== rocF (Arginase), Bacillus subtilis ==

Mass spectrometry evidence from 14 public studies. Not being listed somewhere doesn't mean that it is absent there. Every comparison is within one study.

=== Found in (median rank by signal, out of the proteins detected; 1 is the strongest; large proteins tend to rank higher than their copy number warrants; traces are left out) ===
* spores | #180 of 1500 (2 studies, 92 to 260)
* spores and germinating cells | #330 of 1500 (1 study)
* pellicle biofilm | #440 of 2500 (1 study)
* cultured cells | #460 of 1700 (8 studies, middle half 280 to 630)

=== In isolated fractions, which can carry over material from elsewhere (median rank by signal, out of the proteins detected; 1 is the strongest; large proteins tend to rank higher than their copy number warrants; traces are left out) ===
* cultured cells, cytosol | #20 of 800 (1 study)

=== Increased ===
* 1 mM diamide for 1 h vs untreated control [cytosolic proteins of Bacillus subtilis 168 trp+ grown in Belitsky minimal medium]: 2.7x (n=3)
* transition phase vs late exponential phase, wild type [Bacillus subtilis 168 cells grown in LB]: 17x (n=4)
* transition phase vs late exponential phase, ymcA deletion [Bacillus subtilis 168 cells grown in LB]: 20x (n=4)
* transition phase vs late exponential phase, (p)ppGpp0 mutant [Bacillus subtilis 168 cells grown in LB]: 6.3x (n=4)

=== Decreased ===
* 3% ethanol (60 min) vs untreated [Bacillus subtilis PY79 wild-type cells]: 1.8x (n=3)
* 3% ethanol (60 min) vs untreated, in stressosome deletion strain [Bacillus subtilis PY79 cells with clean deletion of rsbRA-rsbS and all other stressosome components]: 1.6x (n=3)
* ymcA deletion vs wild type, late exponential phase [Bacillus subtilis 168 cells grown in LB]: 2.4x (n=4)
* ymcA deletion vs (p)ppGpp0 parent, late exponential phase [Bacillus subtilis 168 cells grown in LB]: 1.6x (n=4)